== Ilk, Scaffold protein ILK in Mus musculus (entries 1 to 221 of 442) ==

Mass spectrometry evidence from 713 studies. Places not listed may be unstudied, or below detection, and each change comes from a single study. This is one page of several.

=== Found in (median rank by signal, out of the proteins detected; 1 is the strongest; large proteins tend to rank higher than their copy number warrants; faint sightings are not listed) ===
glomeruli | #71 of 9700 (1 study)
mesangial cells | #66 of 3500 (1 study)
aortic root | #57 of 2400 (1 study)
kidney glomerulus | #190 of 8800 (1 study)
glomerular endothelial cells | #160 of 4000 (1 study)
podocytes | #220 of 5500 (2 studies, 93 to 340)
thoracic aorta | #200 of 4400 (2 studies, 140 to 250)
aorta | #170 of 2800 (6 studies, 120 to 350)
liver sinusoidal endothelial cells | #270 of 6500 (1 study)
lung | #270 of 5000 (21 studies, middle half 230 to 420)
large intestine | #340 of 7300 (1 study)
pericytes | #290 of 5000 (1 study)
colon (Mus musculus with Citrobacter rodentium) | #290 of 4700 (1 study)
glomerulus | #310 of 4200 (5 studies, 94 to 1300)
blood myeloid cells | #370 of 6000 (1 study)
cortical astrocytes | #390 of 6500 (1 study)
liver endothelial cells | #320 of 4100 (1 study)
superior mesenteric artery | #250 of 2400 (1 study)
stomach | #460 of 7700 (3 studies, 240 to 480)
aortic arch | #230 of 1900 (2 studies, 120 to 340)
E0771 cells | #430 of 6000 (1 study)
peripheral nerve | #310 of 2900 (1 study)
lung tumor | #450 of 5000 (2 studies, 240 to 670)
gonadal adipose tissue | #520 of 6400 (1 study)
epididymal white adipose tissue | #460 of 4800 (5 studies, 220 to 1600)
lung neutrophils | #420 of 4000 (2 studies, 320 to 520)
astrocytes | #550 of 6800 (2 studies, 480 to 620)
right atrium | #530 of 5500 (2 studies, 480 to 580)
bone marrow inflammatory monocytes | #580 of 6700 (1 study)
ear dermis | #320 of 2000 (1 study)
sciatic nerve | #550 of 5500 (6 studies, 280 to 800)
back skin dermis | #330 of 1900 (1 study)
preosteoclasts | #560 of 5600 (1 study)
cortical thymic epithelial cells | #410 of 2900 (1 study)
cecum | #500 of 4200 (1 study)
brain endothelial cells | #430 of 3100 (7 studies, 240 to 590)
spleen | #620 of 6300 (12 studies, middle half 520 to 940)
lung fibroblasts | #660 of 7100 (1 study)
C2C12 cells | #620 of 6100 (2 studies, 590 to 640)
calvarial osteoblasts | #560 of 4800 (1 study)
kidney (Mus musculus with Mouse kidney parvovirus) | #370 of 2100 (1 study)
colon | #470 of 3300 (12 studies, middle half 360 to 530)
alveolar type 2 cells | #510 of 3700 (1 study)
bone marrow neutrophils | #520 of 3700 (4 studies, 400 to 660)
left atrium | #620 of 5300 (2 studies, 550 to 680)
right ventricle | #590 of 4800 (4 studies, 480 to 970)
middle cerebral artery | #280 of 1100 (1 study)
dorsal root ganglion | #770 of 7900 (3 studies, 600 to 1300)
tenocytes | #690 of 6200 (1 study)
spinal cord neural stem cells | #660 of 5400 (1 study)
heart endothelial cells | #270 of 820 (1 study)
ML-1 cells | #780 of 7000 (1 study)
left ventricle | #670 of 4700 (6 studies, 470 to 990)
bone marrow | #650 of 4400 (4 studies, 340 to 770)
small mesenteric artery | #320 of 1100 (1 study)
gonadal white adipocytes | #860 of 7600 (1 study)
small cell lung cancer cells | #750 of 5700 (1 study)
bone marrow monocytes | #640 of 4100 (1 study)
blood basophils | #630 of 3700 (1 study)
pulmonary artery smooth muscle cells | #490 of 2200 (1 study)
flexor digitorum brevis muscle | #430 of 1700 (1 study)
ovary | #880 of 6900 (2 studies, 440 to 1300)
diaphragm | #830 of 6100 (1 study)
fibroblasts | #860 of 6400 (2 studies, 440 to 1300)
heart left ventricle | #580 of 2900 (7 studies, 310 to 750)
TtT/GF cells | #480 of 2000 (1 study)
prostate | #610 of 3100 (2 studies, 560 to 660)
induced regulatory T cells | #670 of 3800 (1 study)
Hoxb8-derived macrophages | #790 of 5100 (2 studies, 590 to 1000)
B16 cells | #840 of 5600 (1 study)
CLU177 cells | #720 of 4100 (1 study)
intestine | #980 of 7600 (3 studies, 980 to 2100)
distal colon | #870 of 6000 (1 study)
cerebral microvessels | #540 of 2300 (1 study)
hematopoietic progenitor cells | #930 of 6600 (1 study)
kidney tubules | #890 of 6100 (2 studies, 770 to 1000)
embryonic fibroblasts | #810 of 5000 (25 studies, middle half 740 to 960)
cardiac outflow tract | #900 of 6200 (1 study)
hepatocytes | #930 of 6600 (3 studies, 920 to 2300)
forebrain | #1000 of 7600 (1 study)
MPC3 cells | #590 of 2500 (1 study)
skeletal muscle endothelial cells | #330 of 810 (1 study)
bEnd.3 cells | #860 of 5300 (2 studies, 720 to 1000)
subcutaneous adipose tissue | #940 of 6200 (2 studies, 340 to 1500)
macrophages | #890 of 5500 (2 studies, 640 to 1100)
muscle stem cells | #930 of 5900 (2 studies, 600 to 1200)
jejunum | #890 of 5400 (3 studies, 700 to 2400)
paw skin | #1000 of 6900 (2 studies, 1000 to 1100)
skin fibroblasts | #900 of 5400 (1 study)
blood plasma | #380 of 960 (3 studies, 160 to 1500)
kidney | #880 of 5100 (27 studies, middle half 650 to 1000)
cultured microglia | #1000 of 7000 (1 study)
muscle | #730 of 3500 (2 studies, 640 to 830)
lymph node T cells | #1100 of 7000 (1 study)
heart | #760 of 3400 (35 studies, middle half 550 to 850)
Hoxb8-derived neutrophils | #810 of 3900 (1 study)
gastric epithelial cells | #860 of 4400 (1 study)
intestinal smooth muscle | #400 of 960 (1 study)
peritoneal macrophages | #1100 of 6800 (1 study)
visceral adipose tissue | #1000 of 6300 (2 studies, 400 to 1700)
B16-F10 cells | #1100 of 7400 (1 study)
somites | #1200 of 7500 (1 study)
proximal colon | #1000 of 5900 (1 study)
AML cells | #1000 of 5600 (1 study)
tendon | #750 of 3000 (2 studies, 340 to 1200)
monocytic MDSCs | #600 of 1900 (1 study)
circle of Willis | #890 of 4000 (1 study)
embryo head | #1200 of 7400 (1 study)
B cells | #1200 of 6800 (2 studies, 840 to 1500)
lung endothelial cells | #430 of 900 (1 study)
GT1-7 cells | #870 of 3700 (1 study)
lymph node fibroblastic reticular cells | #760 of 2800 (1 study)
anterior presomitic mesoderm | #1300 of 7500 (1 study)
NIH-3T3 cells | #1000 of 4900 (7 studies, 540 to 2100)
thymus | #1300 of 7800 (3 studies, 1100 to 1500)
adipose tissue | #1200 of 6500 (1 study)
AML12 cells | #970 of 4100 (3 studies, 910 to 1200)
brown adipose tissue | #1000 of 4300 (11 studies, middle half 740 to 1100)
reprogrammed hepatocytes | #950 of 3800 (1 study)
bone marrow-derived macrophages | #1000 of 4300 (12 studies, middle half 860 to 1100)
sublingual gland | #970 of 3900 (1 study)
primary myoblasts | #1100 of 5000 (2 studies, 610 to 1600)
MutuDC cells | #1300 of 6400 (1 study)
posterior presomitic mesoderm | #1400 of 7400 (1 study)
IMG microglial cells | #1400 of 7700 (2 studies, 1100 to 1800)
NCU10K cells | #970 of 3600 (1 study)
lens fiber cells | #780 of 2300 (1 study)
subcutaneous white adipose tissue | #1300 of 6100 (3 studies, 570 to 1500)
lineage-negative bone marrow cells | #1000 of 4000 (1 study)
forepaw | #970 of 3500 (1 study)
LLC cells | #1200 of 5500 (1 study)
cardiac endothelial cells | #770 of 2100 (1 study)
NSC-34 cells | #1300 of 6300 (1 study)
spinal cord macrophages | #1500 of 8400 (1 study)
submandibular gland | #1100 of 3900 (1 study)
type II pneumocytes | #690 of 1600 (1 study)
γδT17 cells | #1300 of 6100 (1 study)
microglia | #1300 of 6000 (9 studies, middle half 980 to 1700)
N9 microglia | #1400 of 6300 (1 study)
Th2 cells | #1500 of 7200 (2 studies, 1300 to 1700)
kidney medullary cells | #1100 of 4200 (1 study)
leukemia stem cells | #1400 of 6100 (2 studies, 1300 to 1400)
liver-recruited macrophages | #1200 of 4600 (1 study)
muscle satellite cells | #910 of 2700 (1 study)
bone marrow-derived dendritic cells (Mus musculus with Murine coronavirus) | #890 of 2600 (1 study)
RAW264.7 cells | #1300 of 5300 (3 studies, 950 to 1400)
preMegE bone marrow progenitors | #1200 of 4200 (1 study)
spleen B cells | #1400 of 5900 (2 studies)
bone marrow-derived dendritic cells | #980 of 2900 (2 studies, 900 to 1100)
skeletal muscle | #1000 of 3300 (15 studies, middle half 930 to 1400)
pancreas | #1600 of 7400 (2 studies, 1200 to 2000)
CD8+ T cells | #1500 of 6500 (15 studies, middle half 1200 to 1800)
neocortex | #1300 of 5100 (1 study)
heart infarct border zone | #1000 of 2900 (1 study)
pancreatic cancer organoids | #1300 of 5100 (1 study)
splenic red pulp macrophages | #1500 of 6400 (1 study)
activated CD4+ T cells | #1300 of 4600 (2 studies, 850 to 1700)
cytotoxic T cells | #1600 of 6600 (5 studies, 1200 to 1700)
osteoclasts | #1100 of 3400 (1 study)
C2C12 myotubes | #1200 of 3700 (4 studies, 880 to 1400)
synovial fluid | #850 of 2000 (1 study)
CD4+ T cells | #1500 of 6100 (9 studies, middle half 1200 to 1700)
intestinal crypt (Paneth cell-enriched) | #620 of 1000 (1 study)
naive CD4+ T cells | #1200 of 3800 (3 studies, 1200 to 2000)
lens | #1100 of 3100 (2 studies, 840 to 1300)
renal proximal tubule cells | #890 of 2000 (1 study)
gastrocnemius muscle | #1200 of 3400 (5 studies, 1100 to 1700)
Ba/F3 cells | #1400 of 5300 (2 studies, 1400 to 1500)
forearm bone | #1600 of 6400 (1 study)
blood progenitor cells | #1800 of 8300 (1 study)
soleus muscle | #1300 of 4200 (7 studies, 460 to 1900)
iKras PDAC cells | #1400 of 5100 (1 study)
cardiomyocytes | #860 of 1800 (3 studies, 550 to 1200)
MEF cells | #1500 of 5100 (1 study)
MIN6 cells | #1500 of 5600 (2 studies, 1200 to 1800)
calvaria | #1400 of 4600 (1 study)
extensor digitorum longus muscle | #1200 of 3400 (2 studies, 670 to 1700)
cochlea | #740 of 1300 (1 study)
cortical GFP-negative cells | #1300 of 3900 (2 studies, 780 to 1800)
liver | #1500 of 5100 (76 studies, middle half 1200 to 1800)
Neuro-2a cells | #1700 of 6900 (3 studies, 1200 to 2500)
spleen T cells | #1200 of 3300 (1 study)
granulosa cells | #1200 of 3200 (1 study)
femur | #1700 of 6200 (1 study)
midbrain | #1500 of 5100 (1 study)
activated B cells | #1900 of 7800 (2 studies, 1300 to 2600)
preCFU-E bone marrow progenitors | #1400 of 4400 (1 study)
mIMCD-3 cells | #1600 of 5100 (2 studies, 1100 to 2000)
tail tendon | #1100 of 2300 (1 study)
quadriceps muscle | #1200 of 3100 (3 studies, 890 to 1200)
LM3 cells | #1700 of 5800 (1 study)
T-cell blasts | #1400 of 4100 (1 study)
activated splenocytes | #1600 of 5000 (1 study)
pelvis | #1700 of 6100 (1 study)
head | #1700 of 5800 (1 study)
small intestine | #1700 of 6000 (2 studies, 1500 to 1900)
ileum (Mus musculus with Schistosoma mansoni) | #730 of 1100 (1 study)
peritoneal mast cells | #1500 of 4700 (1 study)
Y1 cells | #1300 of 3400 (1 study)
colon epithelium (Mus musculus with Citrobacter rodentium) | #1800 of 6300 (1 study)
tibialis anterior muscle | #1100 of 2400 (2 studies)
back skin | #1400 of 3600 (1 study)
3T3-L1 adipocytes | #1300 of 3000 (1 study)
peritoneal exudate cells | #1600 of 4700 (1 study)
immortalized bone marrow-derived macrophages | #1600 of 4800 (4 studies, 590 to 1900)
embryo | #1800 of 5700 (1 study)
muscle-tendon junction | #1400 of 3400 (1 study)
immortalized macrophages | #1400 of 3400 (2 studies, 1300 to 1400)
natural killer cells | #1600 of 4600 (2 studies, 810 to 2400)
T cells | #1900 of 6100 (3 studies, 1800 to 2400)
pancreatic epithelial cells | #1700 of 5400 (1 study)
ileum | #950 of 1600 (3 studies, 750 to 1100)
pancreatic cancer cells | #2000 of 7100 (1 study)
Hoxb8-FL cells | #1200 of 2600 (1 study)
neural progenitor cells | #1600 of 4600 (2 studies, 700 to 2600)
reticulocytes | #1100 of 1900 (1 study)
bone marrow-derived macrophages (Mus musculus with Mycobacterium avium) | #1100 of 2100 (1 study)
thalamus | #2300 of 8800 (1 study)
kidney cortex | #1000 of 1700 (2 studies, 990 to 1000)
pluripotent stem cells | #2000 of 7000 (1 study)
hippocampal neurons | #2100 of 7300 (2 studies, 1800 to 2300)